# Glycine max LOC100170738 (alanine--glyoxylate transaminase)

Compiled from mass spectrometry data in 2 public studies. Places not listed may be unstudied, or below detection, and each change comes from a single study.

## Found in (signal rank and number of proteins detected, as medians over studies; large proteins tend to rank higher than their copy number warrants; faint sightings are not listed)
root — no. 300 of 5500 (1 study)
radicle — no. 730 of 3100 (1 study)

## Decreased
50 mM CaCl2 vs water [radicles of germinating soybean seeds]: 3.6x (n=3)